Arylamine N-acetyltransferase (PNAT3) in Gallus gallus

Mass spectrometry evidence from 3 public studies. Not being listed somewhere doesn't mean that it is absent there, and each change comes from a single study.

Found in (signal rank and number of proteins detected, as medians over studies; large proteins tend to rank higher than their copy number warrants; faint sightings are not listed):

* bursa of Fabricius (Gallus gallus with Reticuloendotheliosis virus): #2500 of 5600 (1 study)

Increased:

* chondrogenic micromass cultures from chicken embryonic limb bud chondroprogenitor cells; day 15 vs day 1 of chondrogenic culture: quantified only in Day 15 (n=3)

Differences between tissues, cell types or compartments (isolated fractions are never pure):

* Gallus gallus embryo cells; migrasomes (collagen) vs cell body: 1.5× lower (n=3)
* Gallus gallus embryo cells; migrasomes (trypsin) vs cell body: 1.6× lower (n=2)